## TATA (Sec-independent protein translocase protein TATA, chloroplastic), Arabidopsis thaliana

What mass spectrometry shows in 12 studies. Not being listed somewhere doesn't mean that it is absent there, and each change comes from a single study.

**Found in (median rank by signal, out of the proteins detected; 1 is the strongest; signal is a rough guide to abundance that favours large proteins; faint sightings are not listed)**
* whole plant; #1300 of 4600 (3 studies, 850 to 2500)
* leaf; #1300 of 3300 (2 studies, 1200 to 1400)
* seedling; #2200 of 4600 (4 studies, 1400 to 2700)
* leaf epidermis (Arabidopsis thaliana with Fusarium graminearum); #2100 of 3600 (1 study)
* leaf epidermis; #2200 of 3700 (1 study)

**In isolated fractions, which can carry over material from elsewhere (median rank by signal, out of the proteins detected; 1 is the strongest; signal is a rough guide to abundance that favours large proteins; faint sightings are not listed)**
* chloroplasts; #300 of 3700 (1 study)

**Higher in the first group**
* KEA3.2-GFP expression vs kea3-1 mutant [BN-PAGE band 2 of solubilized thylakoid membranes from Arabidopsis thaliana leaves]: quantified only in KEA3.2-GFP in kea3-1 (n=3)
* KEA3.3-GFP expression vs kea3-1 mutant [BN-PAGE band 2 of solubilized thylakoid membranes from Arabidopsis thaliana leaves]: quantified only in KEA3.3-GFP in kea3-1 (n=3)